Title: Mus musculus Chmp2b, Charged multivesicular body protein 2b [Q8BJF9]

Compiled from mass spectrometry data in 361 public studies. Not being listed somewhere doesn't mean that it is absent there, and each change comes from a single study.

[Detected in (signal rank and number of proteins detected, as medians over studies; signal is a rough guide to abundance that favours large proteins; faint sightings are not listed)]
cardiac outflow tract — rank 910 of 6200 (1 study)
tear fluid — rank 400 of 1100 (1 study)
pancreatic cancer organoids — rank 1000 of 5100 (1 study)
tenocytes — rank 1200 of 6200 (1 study)
late 1-cell embryo — rank 1100 of 5200 (2 studies, 1000 to 1300)
large intestine — rank 1400 of 7300 (1 study)
late 2-cell embryo — rank 1200 of 5200 (2 studies, 1100 to 1300)
B16 cells — rank 1200 of 5600 (1 study)
MII oocytes — rank 1200 of 5200 (2 studies, 1200 to 1300)
skin fibroblasts — rank 1300 of 5400 (1 study)
podocytes — rank 1600 of 7400 (1 study)
round spermatids — rank 1500 of 6100 (2 studies, 980 to 2000)
liver sinusoidal endothelial cells — rank 1600 of 6500 (1 study)
kidney abscess (Mus musculus with Staphylococcus aureus) — rank 1000 of 2100 (1 study)
testis — rank 1900 of 7200 (6 studies, 1000 to 4800)
gonadal adipose tissue — rank 1800 of 6400 (1 study)
splenic red pulp macrophages — rank 1900 of 6400 (1 study)
mast cells — rank 1900 of 6600 (1 study)
paw skin — rank 2000 of 6900 (2 studies, 1900 to 2100)
leukemia stem cells — rank 1900 of 6100 (2 studies, 1300 to 2500)
intestine — rank 2200 of 7600 (3 studies, 2000 to 2500)
sciatic nerve — rank 2100 of 6700 (4 studies, 1500 to 2600)
peripheral nerve — rank 1400 of 2900 (1 study)
muscle — rank 1600 of 3500 (1 study)
peritoneal macrophages — rank 2200 of 6800 (1 study)
Th17 cells — rank 2100 of 6000 (1 study)
kidney — rank 2200 of 6700 (7 studies, 620 to 4700)
embryonic fibroblasts — rank 2200 of 6500 (16 studies, middle half 1600 to 2600)
glomerulus — rank 2200 of 6200 (4 studies, 1600 to 3500)
calvarial osteoblasts — rank 1900 of 4800 (1 study)
spinal cord — rank 2000 of 5300 (2 studies, 1800 to 2300)
pancreatic cancer cells — rank 2400 of 7100 (1 study)
cultured hippocampal neurons — rank 1900 of 4400 (1 study)
LLC cells — rank 2100 of 5500 (1 study)
kidney tubules — rank 2200 of 6100 (2 studies, 2000 to 2400)
stomach — rank 2500 of 7700 (3 studies, 1300 to 2500)
immortalized bone marrow-derived macrophages — rank 1900 of 4400 (3 studies, 1600 to 2300)
prefrontal cortex — rank 2200 of 5700 (2 studies, 2100 to 2300)
cultured microglia — rank 2400 of 7000 (1 study)
heart left ventricle — rank 2000 of 5000 (3 studies, 1600 to 2200)
cortical astrocytes — rank 2400 of 6500 (1 study)
aorta — rank 1900 of 4200 (2 studies, 1800 to 2000)
oocytes — rank 1800 of 3600 (4 studies, 450 to 2500)
cerebellum — rank 2500 of 6700 (4 studies, 1600 to 3500)
granulosa cells — rank 1700 of 3200 (1 study)
cecal submucosal edema — rank 1400 of 2100 (1 study)
bEnd.3 cells — rank 2300 of 5300 (2 studies, 2100 to 2400)
forepaw — rank 1800 of 3500 (1 study)
muscle-tendon junction — rank 1800 of 3400 (1 study)
alveolar type 2 cells — rank 1900 of 3700 (1 study)
thalamus — rank 3000 of 8800 (1 study)
gonadal white adipocytes — rank 2800 of 7600 (1 study)
blastocyst — rank 2300 of 5200 (2 studies)
CD4+ T cells — rank 2700 of 7100 (5 studies, 1900 to 3900)
striatum — rank 2600 of 6500 (5 studies, 1600 to 3800)
small cell lung cancer cells — rank 2400 of 5700 (1 study)
BMA3.1A7 cells — rank 2400 of 5500 (1 study)
ovary — rank 2900 of 7900 (1 study)
lens — rank 1800 of 3100 (2 studies, 1800 to 1900)
intestinal epithelial cells — rank 2800 of 7300 (1 study)
hematopoietic progenitor cells — rank 2700 of 6600 (1 study)
bone marrow neutrophils — rank 2000 of 3400 (1 study)
lung — rank 2800 of 6800 (10 studies, middle half 2200 to 3000)
fibroblasts — rank 3000 of 7900 (1 study)
subcutaneous white adipose tissue — rank 2800 of 7100 (2 studies, 1800 to 3800)
sublingual gland — rank 2100 of 3900 (1 study)
colon epithelium (Mus musculus with Citrobacter rodentium) — rank 2700 of 6300 (1 study)
T cells — rank 2600 of 6100 (3 studies, 2300 to 3500)
left ventricle — rank 2400 of 4900 (4 studies, 2200 to 2700)
left atrium — rank 2500 of 5300 (2 studies, 2000 to 3000)
MH22a cells — rank 2700 of 6300 (1 study)
brain — rank 2800 of 6800 (18 studies, middle half 2100 to 3300)
blood basophils — rank 2100 of 3700 (1 study)
microglia — rank 2700 of 6300 (7 studies, 2000 to 4900)
skeletal muscle — rank 2100 of 3700 (6 studies, 1400 to 4000)
glomeruli — rank 3400 of 9700 (1 study)
Hoxb8-derived macrophages — rank 2500 of 5100 (2 studies, 2400 to 2600)
heart — rank 2300 of 4500 (14 studies, middle half 1700 to 2800)
lung fibroblasts — rank 2900 of 7100 (1 study)
bone marrow-derived macrophages — rank 2800 of 6200 (7 studies, 1400 to 4200)
BV-2 cells — rank 3200 of 8100 (1 study)
dorsal root ganglion — rank 3100 of 7900 (3 studies, 2400 to 3200)
right ventricle — rank 2500 of 4900 (3 studies, 2100 to 2600)
induced regulatory T cells — rank 2200 of 3800 (1 study)
lung neutrophils — rank 2200 of 3800 (1 study)
B16-F10 cells — rank 3100 of 7400 (1 study)
cortical neurons — rank 2800 of 6000 (5 studies, 1900 to 4000)
right atrium — rank 2700 of 5500 (2 studies, 2000 to 3300)
primary neurons — rank 3500 of 9200 (1 study)
marginal zone B cells — rank 2500 of 4900 (1 study)
splenic marginal zone B cells — rank 2500 of 4900 (1 study)
hippocampus — rank 2700 of 5400 (16 studies, middle half 2400 to 3500)
thymus — rank 3300 of 7900 (2 studies, 2500 to 4000)
forebrain — rank 3200 of 7600 (1 study)
NIH-3T3 cells — rank 2700 of 5300 (4 studies, 1600 to 2900)
LM3 cells — rank 2800 of 5800 (1 study)
mIMCD3 cells — rank 2700 of 5400 (1 study)
colon — rank 3200 of 7500 (5 studies, 1800 to 4600)
soleus muscle — rank 2600 of 4900 (4 studies, 2100 to 2900)
MEF cells — rank 2700 of 5100 (1 study)
GT1-7 cells — rank 2300 of 3700 (1 study)
intestinal crypts — rank 2400 of 4100 (1 study)
retina — rank 2900 of 6100 (5 studies, 2400 to 4700)
colon (Mus musculus with Citrobacter rodentium) — rank 2600 of 4700 (1 study)
IMG microglial cells — rank 3300 of 7700 (2 studies, 3300 to 3400)
cancer-associated fibroblasts — rank 2800 of 5500 (1 study)
submandibular gland — rank 2400 of 3900 (1 study)
intestinal organoids — rank 2800 of 5300 (2 studies, 2700 to 2900)
Hepa 1-6 cells — rank 3000 of 6100 (2 studies, 1400 to 4600)
kidney glomerulus — rank 3600 of 8800 (1 study)
C2C12 cells — rank 3000 of 6100 (2 studies, 2800 to 3200)
Paneth cells — rank 2600 of 4600 (1 study)
CLU177 cells — rank 2500 of 4100 (1 study)
colon epithelial cells — rank 3000 of 5800 (4 studies, 2400 to 4300)
cardiomyocytes — rank 3000 of 5800 (2 studies, 2200 to 3800)
Paneth cells (Mus musculus with Salmonella enterica) — rank 2700 of 4600 (1 study)
muscle stem cells — rank 3000 of 5900 (2 studies, 2200 to 3900)
kidney medullary cells — rank 2600 of 4200 (1 study)
Pfa1 cells — rank 2500 of 4100 (1 study)
thoracic aorta — rank 3500 of 7900 (1 study)
blood progenitor cells — rank 3600 of 8300 (1 study)
liver — rank 3100 of 6000 (31 studies, middle half 2700 to 3500)
pancreas — rank 3500 of 7400 (2 studies, 3400 to 3600)
cerebral cortex — rank 3300 of 6600 (7 studies, 2400 to 4500)
inhibitory forebrain neurons — rank 2500 of 3800 (1 study)
ML-1 cells — rank 3400 of 7000 (1 study)
lung tumor — rank 3000 of 5500 (1 study)
hepatocytes — rank 3600 of 7700 (2 studies, 2400 to 4900)
pancreatic islets — rank 3800 of 8400 (3 studies, 3200 to 4900)
macrophages — rank 3100 of 5500 (2 studies, 2700 to 3500)
proximal colon — rank 3300 of 5900 (1 study)
natural killer cells — rank 2900 of 4600 (1 study)
small intestine — rank 3000 of 5200 (1 study)
hippocampal CA pyramidal cell layer — rank 2600 of 3800 (1 study)
embryonic stem cells — rank 3200 of 5600 (11 studies, middle half 2700 to 3700)
gastrocnemius muscle — rank 2700 of 4100 (3 studies, 1800 to 2800)
spleen — rank 3800 of 7800 (8 studies, middle half 3300 to 4300)
diaphragm — rank 3300 of 6100 (1 study)
forebrain excitatory neurons — rank 2900 of 4700 (1 study)
spermatocytes — rank 3600 of 7000 (1 study)
spinal cord macrophages — rank 4000 of 8400 (1 study)
alveolar macrophages — rank 2800 of 4000 (1 study)
E0771 cells — rank 3400 of 6000 (1 study)
primary hepatocytes — rank 3100 of 4900 (2 studies, 3000 to 3200)
CD8+ T cells — rank 3600 of 6700 (7 studies, 2500 to 4200)
cecum — rank 2900 of 4200 (1 study)
bone marrow monocytes — rank 2800 of 4100 (1 study)
hepatoma cells — rank 4100 of 8600 (1 study)
posterior presomitic mesoderm — rank 3800 of 7400 (1 study)
B cells — rank 3500 of 6000 (3 studies, 2200 to 4200)
blood myeloid cells — rank 3500 of 6000 (1 study)
spinal cord stem cell cultures — rank 3100 of 4900 (1 study)
hippocampal neurons — rank 3800 of 7300 (2 studies, 2100 to 5500)
ileum — rank 3500 of 6100 (1 study)
immortalized macrophages — rank 3200 of 4900 (1 study)
brown adipose tissue — rank 3500 of 6000 (3 studies, 3400 to 4600)
RAW264.7 cells — rank 3300 of 5300 (3 studies, 1900 to 3400)
N9 microglia — rank 3700 of 6300 (1 study)
jejunum — rank 4100 of 7600 (2 studies, 3100 to 5100)
neuroblastoma tumor — rank 4200 of 8200 (2 studies, 2700 to 5800)
neural retina — rank 3400 of 5300 (1 study)
mammary xenograft tumor (Homo sapiens with Mus musculus) — rank 4300 of 8100 (1 study)
distal colon — rank 3700 of 6000 (1 study)
CGR8 cells — rank 3700 of 6000 (1 study)
brain endothelial cells — rank 3500 of 5500 (3 studies, 920 to 4500)
γδT17 cells — rank 3700 of 6100 (1 study)
epididymal white adipose tissue — rank 3800 of 6200 (3 studies, 1700 to 4100)
astrocytes — rank 3800 of 6200 (1 study)
mini-oocytes — rank 3800 of 6000 (1 study)
Ba/F3 cells — rank 3700 of 5700 (1 study)
J774A.1 cells — rank 3800 of 5900 (1 study)
head — rank 3800 of 5800 (1 study)
bone marrow — rank 4400 of 7600 (2 studies, 4000 to 4700)
somites — rank 4400 of 7500 (1 study)
visceral adipose tissue — rank 4800 of 8700 (1 study)
cortex — rank 4200 of 6700 (1 study)
Th2 cells — rank 4400 of 7200 (1 study)
hypothalamus — rank 4200 of 6600 (2 studies, 3900 to 4600)
embryo head — rank 4500 of 7400 (1 study)
anterior presomitic mesoderm — rank 4600 of 7500 (1 study)
NSC-34 cells — rank 4200 of 6300 (1 study)
MutuDC cells — rank 4300 of 6400 (1 study)
spermatogonia — rank 4600 of 7300 (1 study)
subcutaneous adipose tissue — rank 5200 of 8700 (1 study)
activated B cells — rank 5100 of 7800 (2 studies, 4700 to 5600)

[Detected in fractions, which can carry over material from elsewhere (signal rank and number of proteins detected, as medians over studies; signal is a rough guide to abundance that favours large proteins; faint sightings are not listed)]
bone marrow-derived dendritic cells, phagosomes — rank 230 of 2300 (1 study)
prostate dorsolateral lobe, extracellular matrix — rank 260 of 1200 (1 study)
cerebral cortex, synaptic fraction — rank 400 of 1700 (1 study)
heart, decellularized extracellular matrix — rank 610 of 2600 (1 study)
inferior colliculus, synaptosome-enriched P2 fraction — rank 1200 of 4700 (1 study)
MH-S cells, extracellular vesicles — rank 1200 of 4300 (1 study)
bone marrow, cytoplasm — rank 1900 of 7300 (1 study)
brain microvessels, microvascular fragments — rank 2200 of 9100 (1 study)

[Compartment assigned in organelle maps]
endoplasmic reticulum (UniProt gives cytoplasm and cytosol) — cortical neurons, primary neurons
cytoplasm — liver

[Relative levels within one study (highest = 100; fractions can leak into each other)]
MII oocytes 100, late 1-cell embryo 88, 4-cell embryo 83, late 2-cell embryo 83, down to blastocyst 43
stomach 100, large intestine 90, skeletal muscle 90, kidney 87, down to bone marrow 21
fractions of neural stem cells: whole 100, nucleus 47, cytosol 38
fractions of 4T1 cells: small extracellular vesicles 100, large extracellular vesicles 43, 2800 g pellet 22, motile vesicles 18, down to blebbisomes 13

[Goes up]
Myc knockout vs control — splenic follicular B cells from mice, sorted and activated in culture with anti-IgM and IL-4 for 24 h — 1.7-fold (n=3)
anti-CD40 (40 h) vs naive — B cells purified from lymph nodes of adult C57BL/6 mice — 1.6-fold (n=3)
mTOR inhibitor (5 days) vs normal E4.5 — single pre-implantation mouse embryos — 1.7-fold (n=4)
day 3 vs day 0 of reprogramming, wild-type — mouse embryonic fibroblasts and early iPSC colonies during reprogramming with Yamanaka factors — 2-fold (n=3)
day 3 vs day 0 of reprogramming, CYLD-deficient — mouse embryonic fibroblasts and early iPSC colonies during reprogramming with Yamanaka factors — 1.6-fold (n=3)
CHIR99021 only (PD0325901 withdrawn) for 3 days vs 2iL — mouse E14Tg2a embryonic stem cells — 2-fold (n=3)
PD0325901 only (CHIR99021 withdrawn) for 3 days vs 2iL — mouse E14Tg2a embryonic stem cells — 1.8-fold (n=3)
LPS (24 h) vs untreated — immortalized mouse macrophages (wild type) — 3.6-fold (n=3)
LPS (24 h) vs untreated, in MARCKS knockout cells — immortalized mouse macrophages with CRISPR MARCKS knockout — 3.8-fold (n=3)
CCl4 vs olive oil control — liver of male C57BL/6 mice — 1.4-fold (n=3)
hepatocyte Tsc1 knockout with RagA GTP vs wild type — livers of adult female mice after 24 h fasting — 1.4-fold (n=4)
hepatocyte-specific Atg7 knockout vs control — cytoplasmic fraction of livers from 3-month-old C57BL/6 mice — 2.7-fold
osmotic stress (sucrose 450 mosm/L, 24 h) vs control medium, both mock transfected — mouse embryonic fibroblast (MEF) cells — 2.2-fold (n=5)
osmotic stress (sucrose 450 mosm/L, 24 h) vs control medium, both Bpgm knockdown — mouse embryonic fibroblast (MEF) cells — 2.3-fold (n=5)
tirapazamine-resistant subline (kept in 5 µM tirapazamine) vs parental line — mouse MH22a hepatoma cells — 1.4-fold (n=3)
postnatal day 15 vs day 10 — oocytes isolated from mouse ovaries — 2.3-fold (n=6)
14-week-old vs 4-week-old females — paw skin (dermis and epidermis) of C57BL/6J mice — 1.6-fold (n=4)
round spermatids vs late diplotene spermatocytes — sorted male germ cells from mouse testis — 1.5-fold (n=3)
p300/CBP double knockout (day 5) vs wild type — tibialis anterior skeletal muscle of adult mice — 1.5-fold (n=3)
zygotene vs leptotene spermatocytes — sorted male germ cells from mouse testis — 2.3-fold (n=3)

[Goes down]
8-cell embryo vs 4-cell embryo — mouse oocytes and preimplantation embryos — 1.6-fold (n=3)
LPS and IL-4 (24 h) vs naive — CD19+ B cells sorted from lymph nodes of adult C57BL/6 mice — 1.6-fold (n=3)
wild-type C. rodentium-attached cells (6 dpi) vs uninfected — EpCAM+ colonic epithelial cells sorted from distal colon of C57BL/6 mice — 1.8-fold (n=3)
CRM12 C. rodentium-attached cells (6 dpi) vs uninfected — EpCAM+ colonic epithelial cells sorted from distal colon of C57BL/6 mice — 1.5-fold (n=3)
C. rodentium-attached vs non-attached cells, wild-type infection at 6 dpi — EpCAM+ colonic epithelial cells sorted from distal colon of C57BL/6 mice — 1.6-fold (n=3)
C. rodentium-attached vs non-attached cells, CRM12 infection at 6 dpi — EpCAM+ colonic epithelial cells sorted from distal colon of C57BL/6 mice — 1.3-fold (n=3)
CYLD-deficient vs wild-type, day 3 of reprogramming — mouse embryonic fibroblasts and early iPSC colonies during reprogramming with Yamanaka factors — 1.7-fold (n=3)
CYLD-deficient vs wild-type, day 4 of reprogramming — mouse embryonic fibroblasts and early iPSC colonies during reprogramming with Yamanaka factors — 1.7-fold (n=3)
serum/LIF steady state vs 2iL ground state — mouse E14Tg2a embryonic stem cells — 1.8-fold (n=3)
epiblast-like stem cells (72 h) vs 2iL ground state — mouse E14Tg2a embryonic stem cells — 1.7-fold (n=3)
2iL to serum/LIF for 7 days vs 2iL — mouse E14Tg2a embryonic stem cells — 1.6-fold (n=3)
NPLC0393 vs no NPLC0393, both with CCl4 — liver of male C57BL/6 mice — 1.5-fold (n=3)
APP NL-G-F knock-in vs wild type, 12 months old — CD11b-positive microglia isolated from cerebrum of mice — 1.8-fold (n=3)
NHWD870 (4 mg/kg, 3 weeks) vs untreated — testis of six-week-old male C57 mice — 1.5-fold (n=3)

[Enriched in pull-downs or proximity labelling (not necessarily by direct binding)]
astrocyte TurboID pull-down vs tdTomato control pull-down, both PBS-injected — streptavidin pull-downs of biotinylated proteins from cortex of adult mice with astrocyte-specific AAV expression — 3.3-fold (n=3)
astrocyte TurboID pull-down vs tdTomato control pull-down, both LPS-injected — streptavidin pull-downs of biotinylated proteins from cortex of adult mice with astrocyte-specific AAV expression — 5-fold (n=3)
BirA*-Roquin-1 pull-down vs BirA* alone — streptavidin pull-downs of BirA*-fusion proximity labeling in mouse embryonic fibroblasts (MEFs) — 6.1-fold (n=4)
anti-DDX41 pull-down from wild-type vs IgG control pull-down — anti-DDX41 or IgG immunoprecipitates from mouse retina — 7.2-fold (n=4)

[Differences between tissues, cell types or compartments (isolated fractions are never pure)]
MoVes vs small EVs — extracellular vesicles from mouse 4T1 breast cancer cells — 4.8-fold lower (n=3)
MoVes vs large EVs — extracellular vesicles from mouse 4T1 breast cancer cells — 2.8-fold lower (n=3)
brain capillary fraction vs whole brain lysate — Mus musculus — 2.5-fold lower (n=4)
left atrium vs left ventricle — heart tissue of mice — 1.6-fold lower (n=3)
liver vs brain — Mus musculus — 1.6-fold lower (n=2)
nucleus vs whole cell input — mouse neural stem cells — 2-fold lower (n=4)
right atrium vs right ventricle — heart tissue of mice — 1.9-fold lower (n=3)

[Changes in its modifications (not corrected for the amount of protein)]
S187 phosphorylation (Q8BJF9): EPO vs untreated, wild-type JAK2 — mouse Ba/F3 pro-B cells expressing JAK2 — 6.8-fold higher (n=4)
S187 phosphorylation (Q8BJF9): ruxolitinib and EPO vs EPO alone, wild-type JAK2 — mouse Ba/F3 pro-B cells expressing JAK2 — 5.2-fold lower (n=4)
S187 phosphorylation (Q8BJF9): 32 °C vs 37 °C, both in 350 mOsm/l medium — quiescent primary lung fibroblasts from mice, grown to confluence in culture — 2.5-fold lower (n=2)
S199 phosphorylation (UID18508): 1 Gy X-rays vs unirradiated, 5 min after irradiation — mouse IB10 embryonic stem cells — 2.2-fold lower (n=6)
S199 phosphorylation (Q8BJF9): p38a deletion (4-hydroxytamoxifen) vs ethanol vehicle — mouse mammary tumour cells with a conditional p38a (Mapk14) allele, SILAC-labelled cultures, phosphopeptide-enriched — 1.6-fold lower (n=7)
S199 phosphorylation (Q8BJF9): Fgfr2 lacking exon 18 overexpression vs GFP — mouse NMuMG mammary epithelial cells stably expressing the indicated construct — 1.6-fold lower (n=4)